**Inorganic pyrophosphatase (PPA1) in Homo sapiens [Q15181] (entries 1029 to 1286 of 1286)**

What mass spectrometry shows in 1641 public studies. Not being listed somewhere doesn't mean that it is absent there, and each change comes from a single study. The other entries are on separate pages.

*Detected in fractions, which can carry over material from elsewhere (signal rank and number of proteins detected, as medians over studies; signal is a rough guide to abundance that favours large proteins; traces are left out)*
• LN-308 cells, culture medium: rank 280 of 1100 (1 study)
• Brodmann area 39 cortex, sarkosyl-insoluble fraction: rank 300 of 1200 (1 study)
• keratinocytes, culture medium: rank 350 of 1600 (1 study)
• NBL-S cells, plasma membrane: rank 600 of 4800 (1 study)
• cerebral cortex, synaptoneurosomes: rank 630 of 5400 (1 study)
• HaCaT cells, culture medium: rank 300 of 1200 (2 studies, 270 to 330)
• ascites, extracellular vesicles: rank 480 of 2900 (1 study)
• KE-37 cells, centrosomes: rank 480 of 3000 (1 study)
• MEG-01 cells, secretome: rank 430 of 2300 (1 study)
• WI-26 fibroblasts, culture medium: rank 400 of 2000 (1 study)
• skin, cellular extract: rank 350 of 1500 (1 study)
• Huh7 cells, culture medium: rank 340 of 1400 (1 study)
• HEK293T cells, culture medium: rank 360 of 1600 (1 study)
• iPSC-derived cortical neurons, insoluble fraction: rank 530 of 3200 (1 study)
• seminal plasma, extracellular vesicles: rank 450 of 2200 (1 study)
• HEK293 cells, nucleoplasm: rank 590 of 3700 (2 studies, 580 to 590)
• MHCCLM3 cells, extracellular vesicles: rank 380 of 1500 (1 study)
• H1703 cells, culture medium: rank 320 of 1100 (1 study)
• RPE1 cells, DNA-protein cross-links: rank 470 of 2200 (1 study)
• neutrophils, cytosol: rank 390 of 1500 (1 study)
• MOLM-14 cells, extracellular vesicles: rank 530 of 2800 (1 study)
• BJ fibroblasts, protein aggregates: rank 400 of 1500 (1 study)
• urine, extracellular vesicles: rank 540 of 2800 (2 studies, 510 to 580)
• vascular smooth muscle cells, extracellular vesicles: rank 640 of 3900 (1 study)
• DOK cells, migrasomes: rank 500 of 2300 (1 study)
• HPDE cells, culture medium: rank 460 of 2000 (1 study)
• IMR-90 cells, soluble fraction: rank 880 of 7100 (1 study)
• bronchoalveolar lavage fluid, depleted of abundant proteins: rank 430 of 1700 (1 study)
• Huh7 cells, cytoplasm: rank 800 of 5700 (1 study)
• L363 cells, cell surface: rank 580 of 3000 (1 study)
• HS-5 cells, culture medium: rank 480 of 1900 (1 study)
• SK-N-BE(2)-C cells, plasma membrane: rank 770 of 4900 (1 study)
• induced pluripotent stem cells, culture medium: rank 440 of 1600 (1 study)
• KG-1a cells, SMA-resistant membranes: rank 570 of 2700 (1 study)
• HEK293T cells, mitochondria: rank 600 of 2800 (1 study)
• SH-SY5Y cells, plasma membrane: rank 780 of 4600 (1 study)
• Caco-2 cells, extracellular vesicles: rank 480 of 1700 (1 study)
• white matter, extracellular vesicles: rank 700 of 3500 (1 study)
• virions (Human betaherpesvirus 5 with Homo sapiens): rank 630 of 2800 (1 study)
• MIHA cells, extracellular vesicles: rank 510 of 1800 (1 study)
• RS4;11 cells, cell surface: rank 620 of 2600 (1 study)
• retinal pigment epithelium, mitochondria-enriched fraction: rank 790 of 4100 (1 study)
• breast adipose tissue, extracellular vesicles: rank 590 of 2300 (1 study)
• myotubes, culture medium: rank 620 of 2500 (1 study)
• MCF-7 cells, extracellular vesicles: rank 580 of 2100 (3 studies, 230 to 590)
• U2OS cells, microtubule-enriched residue: rank 680 of 2800 (1 study)
• MDA-MB-231 cells, mitochondria: rank 580 of 2100 (1 study)
• EBV B lymphoblastoid cells, cell surface: rank 670 of 2700 (1 study)
• HEK293 cells, mitochondria: rank 780 of 3400 (5 studies, 540 to 1300)
• K562 cells, lysosomal insoluble fraction: rank 820 of 3600 (1 study)
• HEK293T cells, microsomes: rank 1100 of 6400 (1 study)
• neuroblastoma xenograft, plasma membrane: rank 930 of 4300 (1 study)
• U2OS cells, mitochondria-enriched membranes: rank 880 of 3900 (1 study)
• U2OS cells, mitochondrial membranes: rank 900 of 3600 (1 study)
• A549 cells, late endosomes (Homo sapiens with Influenza A virus): rank 1300 of 7200 (1 study)
• A549 cells, early endosomes (Homo sapiens with Influenza A virus): rank 1300 of 7400 (1 study)
• HEK293F cells, microsomes: rank 930 of 3500 (1 study)
• P493-6 cells, membranes: rank 820 of 2700 (1 study)
• T128 cells, cell surface: rank 820 of 2800 (1 study)
• hippocampus, lysis buffer extract: rank 1000 of 4300 (1 study)
• MDA-MB-231 cells, membranes: rank 1100 of 4300 (1 study)
• plasma cells, cell surface: rank 1000 of 3500 (1 study)
• NLF cells, plasma membrane: rank 1200 of 4300 (1 study)
• naive pluripotent stem cells, chromatin: rank 1500 of 5600 (1 study)
• HEK293F cells, nucleus: rank 1400 of 5100 (1 study)

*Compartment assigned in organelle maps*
• cytosol: U2OS cells, NCI-H1975 cells, HFFF2 cells, HEK293 cells, SGBS adipocytes, SGBS preadipocytes, THP-1 cells, iNeurons, HaCaT cells, CFBE41o- cells, A549 cells
• cytoplasm: MRC-5 cells, fibroblasts, HCT116 cells

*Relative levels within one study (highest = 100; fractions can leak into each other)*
• haematopoietic and lymphoid cancer cell lines 100, large intestine cancer cell lines 64, prostate cancer cell lines 56, stomach cancer cell lines 50, down to thyroid cancer cells 18
• SK-BR-3 cells 100, HCC1187 cells 86, HCC1954 cells 73, HCC70 cells 63, down to HCC1937 cells 47
• HCC2157 cells 100, SUM185PE cells 65, MDA-MB-468 cells 54, HCC1599 cells 47, down to BT-549 cells 34
• cortical neurons 100, neural progenitor cells 93, induced pluripotent stem cells 41
• HT-29 cells 100, RKO cells 62, induced pluripotent stem cells 29
• BEL-1 cells cell surface 100, EBV B lymphoblastoid cells cell surface 57, RS4;11 cells cell surface 53, KOPN-8 cells cell surface 40, down to SEM cells cell surface 20
• KG-1 cells 100, Kasumi-1 cells 95, RS4;11 cells 78, KG-1a cells 76, down to THP-1 cells 35
• SH-4 cells 100, A375 cells 72, G-361 cells 68, SK-MEL-1 cells 64, down to SK-MEL-3 cells 44
• COR-L24 cells 100, TT cells 91, KYSE-270 cells 59, SU.86.86 cells 36
• dorsal subventricular zone 100, lateral ganglionic eminence 65, medial ganglionic eminence 56, cerebellar cortex 55, down to spinal cord 35
• MKN cells 100, NUGC cells 78, HFE cells 27
• fractions of trophectoderm stem cells: extracellular vesicles 100, whole 97, nanovesicles 2
• HEK293T cells 100, CAL-33 cells 76, Jurkat cells 72, SK-N-AS cells 47
• adipocytes 100, white adipose tissue 86, stromal vascular fraction 29
• HuH-1 cells 100, SNU-182 cells 92, PLC/PRF/5 cells 89, HLE cells 72, down to SNU-387 cells 37
• BLM cells 100, NCI-H1975 cells 89, A431 cells 87, K562 cells 77, down to LPS141 cells 38
• SW1990 cells 100, HPAC cells 76, PANC-1 cells 55, Panc 10.05 cells 50, down to MIA PaCa-2 cells 34
• HuH-1 cells 100, SNU-182 cells 91, PLC/PRF/5 cells 88, HLE cells 71, down to SNU-387 cells 36
• NCI-H1437 cells culture medium 100, NCI-H1975 cells culture medium 72, NCI-H23 cells culture medium 43
• astrocytes membranes 100, GIN28 cells membranes 89, GIN31 cells membranes 57, GIN8 cells membranes 49
• PANC-1 cells 100, PANC-1 and stellate cell co-culture 85, pancreatic stellate cells 33
• PANC-1 cells 100, PANC-1 and stellate cell co-culture 100, pancreatic stellate cells 36
• NIH:OVCAR-3 cells 100, OVSAHO cells 49, CaOV3 cells 39, KURAMOCHI cells 34, down to JHOC-5 cells 9
• fractions of neural stem cells: cytosol 100, whole 85, nucleus 15

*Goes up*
• PeS-9 (4 µM, 48 h) vs DMSO vehicle — human 22Rv1 prostate cancer cells — 2x (n=3)
• SARS-CoV-2 infection vs mock — primary human brain astrocytes cultured from healthy cortical tissue — 1.3x (n=3)
• EBV infection (2 days) vs uninfected — primary B cells isolated from human peripheral blood and cultured — 1.7x (n=3)
• EBV infection (4 days) vs uninfected — primary B cells isolated from human peripheral blood and cultured — 2.5x (n=3)
• EBV infection (7 days) vs uninfected — primary B cells isolated from human peripheral blood and cultured — 2.7x (n=3)
• EBV infection (14 days) vs uninfected — primary B cells isolated from human peripheral blood and cultured — 2.7x (n=3)
• EBV infection (28 days) vs uninfected — primary B cells isolated from human peripheral blood and cultured — 2.7x (n=3)
• ML-792 (SUMOi) vs DMSO, 24 h after induction — chromatin fraction of human BLaER1 cells — 2.1x (n=3)
• TNFa-mix vs untreated — human Caco-2 cells — 2x (n=6)
• SARS-CoV-2 infection (24 h) vs mock — human Calu-3 cells — 2.4x (n=3)
• day 70 vs day 0 of differentiation — human cerebral organoids derived from stem cells — 1.3x (n=4)
• 48 h after BCR stimulation vs before stimulation — primary chronic lymphocytic leukemia B cells from peripheral blood of patients, cultured ex vivo — 1.7x (n=6)
• 96 h after BCR stimulation vs before stimulation — primary chronic lymphocytic leukemia B cells from peripheral blood of patients, cultured ex vivo — 1.9x (n=6)
• primary colorectal cancer tumour vs normal colon tissue — formalin-fixed paraffin-embedded tissue from colorectal cancer patients — 1.7x (n=16)
• primary colorectal carcinoma vs normal adjacent mucosa — colon tissue of patients with metastatic colorectal cancer — 2.1x (n=4)
• colorectal cancer tumor vs adjacent normal tissue — colon tissue from colorectal cancer patients — 1.7x (n=45)
• colorectal adenocarcinoma vs matched benign colonic mucosa — colorectal adenocarcinoma tissue of colorectal cancer patients vs colonic mucosa of colorectal cancer patients — 1.8x (n=15)
• rosiglitazone vs solvent control — adipocytes differentiated in culture from stromal vascular fraction cells of human subcutaneous adipose tissue — 2.2x (n=7)
• neoplastic parenchyma vs histologically healthy acinar parenchyma — microdissected parenchymal regions of pancreas from pancreatic ductal adenocarcinoma patients — 1.8x (n=9)
• invasive carcinoma vs FOXJ1-negative epithelium — laser-microdissected epithelial cells from human fallopian tube lesions and high-grade serous carcinoma — 1.8x (n=6)
• USP18 knockout vs wild type, both treated with IFN — human HAP1 cells — 1.5x (n=3)
• CSC-enriched spheroids in serum-free 3D culture vs adherent parental cells in serum-containing medium — human HCT116 colorectal cancer cells — 1.7x (n=3)
• replicative senescent vs proliferative — NP-40-insoluble fraction of human IMR90 lung fibroblasts — 1.6x (n=4)
• IFNγ plus LPS (48 h) vs untreated — macrophages differentiated from human induced pluripotent stem cells — 4.9x (n=3)
• IFNγ plus LPS vs IL-4 (48 h) — macrophages differentiated from human induced pluripotent stem cells — 4x (n=3)
• LPS (24 h) vs unstimulated — human iPSC-derived macrophages (KOLF2 line) differentiated in culture — 2.1x (n=3)
• ATP6V1E1 knockdown vs non-targeting control — lysosomes isolated by Lyso-IP from human K562 CRISPRi cells (total lysosomal extract) — 1.5x (n=3)
• day 34 vs day 22 of differentiation — kidney organoids differentiated from human induced pluripotent stem cells — 1.6x (n=3)
• RUNX1 depletion vs control — RNA-crosslinked protein interphase (OOPS) from human KU812 cells — 1.5x (n=3)
• hepatocellular carcinoma tumor vs matched adjacent non-tumor tissue — liver tissue of hepatocellular carcinoma patients — 1.7x (n=8)
• liver metastasis vs normal adjacent colon mucosa — liver tissue of patients with metastatic colorectal cancer vs colon tissue of patients with metastatic colorectal cancer — 2.3x (n=4)
• lung adenocarcinoma vs matched adjacent normal lung — surgically resected lung tissue from lung adenocarcinoma patients — 1.6x (n=22)
• classical Hodgkin lymphoma cells vs germinal centre B cells — laser-microdissected cells from FFPE lymph node tissue of a patient with composite lymphoma — 2.4x (n=4, technical repeats)
• classical Hodgkin lymphoma cells vs small lymphocytic lymphoma cells — laser-microdissected cells from FFPE lymph node tissue of a patient with composite lymphoma — 3.3x (n=4, technical repeats)
• stimulation (anti-CD3/CD28, IL-12, IL-18, 18 h) vs IL-2 only — IL-2 expanded human MAIT cells isolated from blood and cultured — 1.5x (n=4)
• cisplatin-resistant vs cisplatin-sensitive — human MDA-MB-231 triple-negative breast cancer cells — 1.6x (n=3)
• M1 polarization (LPS + IFN-gamma) vs M2 polarization (IL-4 + IL-13) — in vitro polarized macrophages derived from blood monocytes of healthy donors — 4.9x (n=3)
• IGF1 supplementation vs none, day 5 of differentiation — primary human myotubes differentiated in culture from skeletal muscle myoblasts in serum-free medium — 1.5x (n=4)
• neural progenitor cells vs pluripotent stem cells — neural progenitor cells differentiated from human induced pluripotent stem cells vs human induced pluripotent stem cells — 2.1x (n=6)
• long-term zinc treatment vs untreated — human PC-3 prostate cancer cells — 1.6x (n=3)
• palbociclib alone (enlarged) vs palbociclib plus Torin1 for 6 days — human RPE1 cells arrested in G1 with palbociclib — 1.5x (n=3)
• enlarged cells vs contact-inhibited cells, both in palbociclib for 6 days — human RPE1 cells arrested in G1 with palbociclib — 1.6x (n=3)
• SW620 vs SW480 cells — human SW620 colorectal adenocarcinoma cells vs human SW480 colorectal adenocarcinoma cells — 1.5x (n=3)
• chronic vs acute stimulation at day 8 — in vitro stimulated primary human T cells — 1.7x (n=3)
• semantic dementia vs non-demented controls — laser-microdissected grey matter of temporal cortex from human post-mortem brain — 1.8x (n=22)
• early-onset Alzheimer's disease vs age-matched cognitively unimpaired younger controls — post-mortem middle temporal lobe grey matter from human donors — 2.9x (n=11)
• late-onset Alzheimer's disease vs age-matched cognitively unimpaired older controls — post-mortem middle temporal lobe grey matter from human donors — 1.7x (n=31)
• TNF plus cycloheximide (4 h) vs before treatment — culture supernatant of human THP-1 cells — 1.5x (n=4)
• ERAP1 inhibitor compound 3 (10 µM, 6 days) vs DMSO control — human THP-1 leukemia cells — 1.5x (n=3)
• LPS + IFNγ (48 h) vs PBS control — PMA-differentiated human THP-1 macrophages — 1.8x (n=4)
• c-Myc expression vs immortalized TS cells — human TIG-3 diploid fibroblasts and derived cell lines — 2.1x (n=4)
• IFN-γ (24 h) vs untreated control at 24 h — human U-2 OS osteosarcoma cells — 1.6x (n=3)

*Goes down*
• BT-549 triple-negative breast cancer cells vs non-tumorigenic MCF-10A cells — human BT-549 breast cancer cells vs human MCF-10A breast epithelial cells — 1.6x (n=9)
• FBL knockdown vs scrambled control, 96 h — cultured human cells — 1.4x (n=3)
• 30 days of differentiation vs undifferentiated stem cells — human neocortex-derived neuroepithelial stem cell cultures — 1.5x (n=3)
• 60 days of differentiation vs undifferentiated stem cells — human neocortex-derived neuroepithelial stem cell cultures — 1.9x (n=3)
• 90 days of differentiation vs undifferentiated stem cells — human neocortex-derived neuroepithelial stem cell cultures — 1.7x (n=3)
• 120 days of differentiation vs undifferentiated stem cells — human neocortex-derived neuroepithelial stem cell cultures — 2.6x (n=2)
• cPDS vs untreated — human HEK293T cells — 1.5x (n=5)
• day 11 vs day 7 of culture — human hematopoietic stem cells cultured ex vivo — 2.1x (n=4)
• day 12 of hepatogenic differentiation vs day 0 undifferentiated — human induced pluripotent stem cells undergoing hepatogenic differentiation — 1.6x (n=4)
• MG132 (from 2 h after infection) vs no MG132, in vaccinia virus infection at 12 h — human HFFF-TERT fibroblasts — 1.5x (n=3)
• Torin2 (24 h) vs DMSO — human HMC3 microglial cells — 1.6x (n=3)
• MERS-CoV infection (24 h) vs mock — human Huh7 hepatoma cells — 1.4x (n=3)
• PHLDA1 silencing vs control shRNA — human IMR-32 neuroblastoma cells stably transduced with shRNA lentivirus — 1.6x (n=5)
• day 2 vs day 0 of neuronal differentiation — H9 human embryonic stem cells differentiating into induced neurons by NGN2 induction — 1.5x (n=2)
• day 4 vs day 0 of neuronal differentiation — H9 human embryonic stem cells differentiating into induced neurons by NGN2 induction — 1.7x (n=2)
• day 6 vs day 0 of neuronal differentiation — H9 human embryonic stem cells differentiating into induced neurons by NGN2 induction — 1.9x (n=2)
• day 8 vs day 0 of neuronal differentiation — H9 human embryonic stem cells differentiating into induced neurons by NGN2 induction — 1.7x (n=2); this study has 2 more such comparisons
• day 3 of neuronal differentiation vs undifferentiated iPSCs — human KOLF2.1J iPSCs differentiated into neurons in culture — 1.6x (n=5)
• day 7 of neuronal differentiation vs undifferentiated iPSCs — human KOLF2.1J iPSCs differentiated into neurons in culture — 1.6x (n=5)
• day 5 vs day 0 of doxycycline-induced NGN3 differentiation — human NGN3-inducible iPSC-derived neurons (NGN3m line) differentiated in culture — 2x (n=3)
• day 5 vs day 3 of doxycycline-induced NGN3 differentiation — human NGN3-inducible iPSC-derived neurons (NGN3m line) differentiated in culture — 1.6x (n=3)
• day 7 of differentiation vs day 0 iPSCs — human Ff-I01 iPSCs differentiated into hepatocyte-like cells in 2D culture — 2.2x (n=3)
• day 9 of differentiation vs day 0 iPSCs — human Ff-I01 iPSCs differentiated into hepatocyte-like cells in 2D culture — 2x (n=3)
• day 11 of differentiation vs day 0 iPSCs — human Ff-I01 iPSCs differentiated into hepatocyte-like cells in 2D culture — 2.4x (n=3)
• day 13 of differentiation vs day 0 iPSCs — human Ff-I01 iPSCs differentiated into hepatocyte-like cells in 2D culture — 1.8x (n=3)
• day 17 of differentiation vs day 0 iPSCs — human Ff-I01 iPSCs differentiated into hepatocyte-like cells in 2D culture — 2.7x (n=2)
• chronic BRAF-inhibitor resistant vs parental, both DMSO-treated — human K029A melanoma cells — 1.6x (n=3)
• PMA vs untreated, in SNORD127-inactivated cells — human K562 cells with SNORD127 gene inactivated — 1.8x (n=3)
• PMA vs untreated, in SNORD98-inactivated cells — human K562 cells with SNORD98 gene inactivated — 1.8x (n=4)
• PMA vs untreated, in SNORD91A-inactivated cells — human K562 cells with SNORD91A gene inactivated — 1.6x (n=4)
• differentiation day 3 (72 h) vs proliferating myoblasts (day -1) — immortalized human KM155C25 skeletal muscle satellite cells — 1.5x (n=3)
• differentiation day 4 (96 h) vs proliferating myoblasts (day -1) — immortalized human KM155C25 skeletal muscle satellite cells — 1.6x (n=3)
• day 15 of differentiation vs day 0, wild type — human LUHMES cells differentiated towards neurons in culture — 1.5x (n=3)
• M2a vs M1 polarization, both in 2D culture — human macrophages cultured on type I collagen — 3.6x (n=2)
• co-culture with neural progenitor cells vs spheroids alone — human MCF-7 breast cancer cells FACS-sorted from 3D spheroids — 1.5x (n=4)
• formalin-fixed paraffin-embedded vs fresh frozen preservation — WHO grade I meningioma tumour tissue from patients — 1.5x (n=8)
• wild-type COX4I1 cDNA vs empty vector — mitochondria isolated from COX4I1-knockout human MOLM-13 leukemia cells — 1.5x (n=3)
• pancreatoblastoma vs normal — formalin-fixed paraffin-embedded pancreas tissue from people — 1.6x (n=9)
• 500 nM brequinar (7 days) vs DMSO — human PaTu-8902 pancreatic cancer cells — 1.5x (n=3)
• day 8 vs day 0 of neuronal induction, 3D culture — human ReNcell neural stem cells differentiated into neurons — 1.3x (n=2)
• day 18 vs day 0 of neuronal induction, 3D culture — human ReNcell neural stem cells differentiated into neurons — 1.6x (n=2)
• retinoic acid (7 days) vs vehicle — human SH-SY5Y neuroblastoma cells — 1.5x (n=3)
• differentiated vs undifferentiated, wild type — human SH-SY5Y neuroblastoma cells — 1.9x (n=3)
• retinoic acid in 10% FBS for 6 days vs undifferentiated — human SH-SY5Y neuroblastoma cells — 1.9x (n=3)
• retinoic acid then retinoic acid plus TPA in 10% FBS for 6 days vs undifferentiated — human SH-SY5Y neuroblastoma cells — 1.6x (n=3)
• retinoic acid in 3% FBS for 6 days vs undifferentiated — human SH-SY5Y neuroblastoma cells — 1.7x (n=3)
• 2 days after wounding vs 1 day after wounding — full-thickness skin biopsies from leg wounds of healthy older adults — 1.5x (n=14)
• abrocitinib 4 weeks vs before treatment, lesional skin — skin tape strips from adults with moderate-to-severe atopic dermatitis, abrocitinib arm — 2.1x (n=11)
• FB23-2 (8 µM, 24 h) vs DMSO — patient-derived SU-DIPGXIII diffuse midline glioma cells — 1.5x (n=3)
• PMA-differentiated M0 macrophages vs undifferentiated THP-1 monocytes — PMA-differentiated human THP-1 macrophages vs human THP-1 cells — 2.1x (n=3)
• prostratin vs untreated — human U1 promonocytic cells latently infected with HIV-1 — 1.4x (n=3)
• U266 EVs vs MM.1s EVs — extracellular vesicles from human U266 multiple myeloma cells vs extracellular vesicles from human MM.1s multiple myeloma cells — 2.3x (n=3)
• stage T1 grade 2-3 vs stage Ta grade 1 tumours — urothelial bladder cancer tissue from patients — 2.3x (n=6)
• stage T2-T3 grade 3 vs stage Ta grade 1 tumours — urothelial bladder cancer tissue from patients — 2.1x (n=6)

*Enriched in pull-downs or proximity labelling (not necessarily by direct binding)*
• HA-SARS-CoV-2 ORF3 pull-down vs control pull-down — anti-HA pull-downs from human A549 cells expressing HA-tagged viral proteins — 4.9x (n=4)
• RBM42-APEX2 pull-down vs parental control without APEX2, untreated — streptavidin pull-downs of biotinylated nuclear proteins from human HCT116 cells — quantified only in RBM42-APEX2 untreated (n=3)
• RBM42-APEX2 pull-down vs parental control without APEX2, both etoposide-treated — streptavidin pull-downs of biotinylated nuclear proteins from human HCT116 cells — quantified only in RBM42-APEX2 etoposide (n=3)
• EdU-biotin nascent DNA pull-down vs no biotin-azide control — nascent DNA iPOND pull-downs from human HCT116 cells — quantified only in untreated (n=3)
• PP1alpha pull-down vs GFP alone — Strep-Tactin pull-downs from human HEK293 Flp-In T-REx cells stably expressing Strep-HA tagged bait proteins — 4.3x (n=3)
• hydroxylamine-treated (S-palmitoylated protein enrichment) vs no hydroxylamine control — acyl-biotin exchange streptavidin pull-downs from human HEK293 cells — 8.8x (n=4)
• CPOX-HA pull-down vs mock — anti-HA pull-downs from human HEK293 cells — quantified only in CPOX-HA (n=4)
• APEX2-HspB2 with equimolar HspB3 vs APEX2-NLS control — streptavidin pull-downs of biotinylated proteins from human HEK293T cells — 2.7x (n=2)
• ZNF746 miniTurbo pull-down (DMSO) vs NLS-miniTurbo control — streptavidin pull-downs of biotinylated proteins from human HEK293T cells expressing miniTurbo fusions — 2.2x (n=3)
• anti-GFP vs anti-IgG pull-down, cells expressing mRFP-Q74 and GFP-SPP — immunoprecipitates from human HEK293T cells — quantified only in anti-GFP, Q74+SPP (n=3)
• FLAG-TRAF7 WD40 pull-down vs empty FLAG vector, with Tri1 1-128-Strep co-expressed — anti-FLAG pull-downs from human HEK293T cells co-expressing Tri1 residues 1-128-Strep — 10x (n=3)
• oligo-pS94-NME1 bait vs pS94-NME1 bait — NME1 pull-downs from human HEK293T cell lysate — 3.2x (n=4, technical repeats)
• oligo-pS94-NME1 bait vs unphosphorylated NME1 bait — NME1 pull-downs from human HEK293T cell lysate — 2.7x (n=4, technical repeats)
• AIFM1-HA pull-down vs mock — anti-HA pull-downs from human HEK293T AIFM1 knockout cells — quantified only in AIFM1-HA (n=4)
• anti-NOP14 pull-down vs isotype IgG control, cells treated with 10 nM vioprolide A — antibody pull-downs from DSSO-crosslinked human Jurkat cells — quantified only in NOP14 Ab, VioA (n=4)
• TLR7 probe vs IgG control — streptavidin pull-downs of cell-surface proximity-labelled human MEL562 melanoma cells — 12x (n=3)
• 673A-Ald probe pull-down vs DMSO no-probe control — streptavidin pull-downs from human cells with doxycycline-induced NRAS Q61R expression after 14 days of senescence induction — 3x (n=4)
• PPP4R3A-Venus vs Venus alone, V5 control cells, untreated — affinity purifications from human OVCAR5 cells — quantified only in V5 R3A (n=3)
• endocytosed biotinylated capture vs control capture, hypoxia — streptavidin pull-downs from patient-derived glioblastoma culture U3047MG — quantified only in Endocytosed hypoxia (n=3)

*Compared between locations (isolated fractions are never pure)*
• primary adipocytes vs stromal vascular fraction — Homo sapiens — 3.4x higher (n=7)
• anion exchange late peak vs protein extract — guanidine-HCl extracts of thoracic aortic aneurysm tissue from patients — 2.8x lower (n=3)
• heparin cation exchange peak vs protein extract — guanidine-HCl extracts of thoracic aortic aneurysm tissue from patients — 4.4x lower (n=4)
• density fraction 4 (endo-lysosomal-enriched EVs) vs fraction 1 (plasma membrane-enriched EVs) — extracellular vesicles isolated by density gradient from postmortem brain tissue of individuals with Alzheimer's disease — 1.9x lower (n=8)
• density fraction 7 (mitochondria-enriched EVs) vs fraction 4 (endo-lysosomal-enriched EVs) — extracellular vesicles isolated by density gradient from postmortem brain tissue of individuals with Alzheimer's disease — 1.9x lower (n=8)
• density fraction 8 vs fraction 1 — extracellular vesicles isolated by density gradient from postmortem brain tissue of individuals with Alzheimer's disease — 4.3x lower (n=5)
• P2 subpopulation vs unfractionated bulk sEVs — Homo sapiens cardiac progenitor cells extracellular vesicles — 2.1x lower (n=4)
• P1 vs P2 subpopulation — small extracellular vesicles from human cardiac progenitor cell cultures, SEC-separated — 3.6x higher (n=4)
• nucleus vs cytosol, resting cells — Homo sapiens CD4+ T cells — 5.6x lower (n=3)
• membrane/organelle fraction vs cytosol, resting cells — Homo sapiens CD4+ T cells — 3.6x lower (n=3)
• isolated cerebral vessels vs bulk cortical tissue — cortical brain tissue of healthy adult humans — 6.1x lower (n=4)
• cortical plate vs ventricular zone — microdissected layers of human developing neocortex — 2x lower (n=4, technical repeats)
• nucleus vs cytoplasm in mock-infected cells — Homo sapiens cultured cells — 9.2x lower (n=4)
• dorsal subventricular zone vs cerebral cortex — formalin-fixed paraffin-embedded mid-gestation human fetal brain tissue (14-16 gestational weeks) — 2.1x higher (n=6)
• FOXJ1-positive vs FOXJ1-negative epithelium — laser-microdissected epithelial cells from human fallopian tube lesions and high-grade serous carcinoma — 2x lower (n=25)
• fibroblasts vs embryonic stem cells — Homo sapiens — 2.2x lower (n=3)
• nuclear vs cytoplasmic fraction, mock-infected — Homo sapiens foreskin fibroblasts — 14x lower (n=3)
• nuclear fraction vs cytoplasmic fraction — Homo sapiens HEK293F cells — 9.5x lower (n=4)
• HT-29 cells vs iPSCs — Homo sapiens — 3.4x higher (n=3)
• HUVECs vs iPSCs — Homo sapiens — 2.3x higher (n=3)
• hiPS cells vs HEK293 cells, both carrying inducible KRAB-dCas9 — Homo sapiens — 1.8x lower (n=3)
• KURAMOCHI vs NIHOVCAR3 cells — Homo sapiens — 2.9x lower (n=6)
• MCF-7 vs HEK293 cells — Homo sapiens — 1.5x lower (n=3)
• MoVes vs small EVs — extracellular vesicles from human MDA-MB-231 breast cancer cells — 1.6x higher (n=3)
• nucleus vs whole cell input — human neural stem cells — 4.1x lower (n=4)
• nucleus vs cytosol — human neural stem cells — 5.1x lower (n=4)
• islets vs exocrine tissue, non-pregnant — Homo sapiens — 1.6x lower (n=6)
• RKO cells vs iPSCs — Homo sapiens — 2.1x higher (n=3)
• SCC-25 cells vs HSC-6 cells — Homo sapiens — 1.8x higher (n=3)
• small extracellular vesicles vs cell lysate — human SW620 colorectal cancer cells — 1.5x lower (n=3)
• extruded nanovesicles vs whole cell lysate — Homo sapiens trophectoderm stem cells — 64x lower (n=5)
• whole adipose tissue vs stromal vascular fraction — Homo sapiens — 2.8x higher (n=7)

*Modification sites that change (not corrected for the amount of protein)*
• K176 acetylation (Q15181): HDAC3 knockout with catalytically inactive HDAC3 vs wild type — human HAP1 cells — 1.6x lower (n=3)
• K194 acetylation (Q15181): HDAC3 knockout with catalytically inactive HDAC3 vs wild type — human HAP1 cells — 1.5x lower (n=3)
• K211 acetylation (Q15181): HDAC3 knockout with catalytically inactive HDAC3 vs wild type — human HAP1 cells — 1.5x lower (n=3)
• K213 acetylation (Q15181): HDAC3 knockout with catalytically inactive HDAC3 vs wild type — human HAP1 cells — 1.6x lower (n=3)
• K22 acetylation (Q15181): HDAC3 knockout with catalytically inactive HDAC3 vs wild type — human HAP1 cells — 1.8x lower (n=3)
• K228 acetylation (Q15181): HDAC3 knockout with catalytically inactive HDAC3 vs wild type — human HAP1 cells — 1.9x lower (n=3)
• K25 acetylation (Q15181): HDAC3 knockout with catalytically inactive HDAC3 vs wild type — human HAP1 cells — 1.5x lower (n=3)
• K70 acetylation (Q15181): HDAC3 knockout with catalytically inactive HDAC3 vs wild type — human HAP1 cells — 1.4x lower (n=3)
• S54 phosphorylation (Q15181): 10% serum (10 min) vs untreated — human DLD-1 cells — 9.6x lower (n=4)
• Y193 tyrosine phosphorylation (Q15181): 3-IB-PP1 (15 min) vs DMSO — human TMD8 B-cell lymphoma cells expressing analog-sensitive CSK-T266G — 1.5x lower (n=2)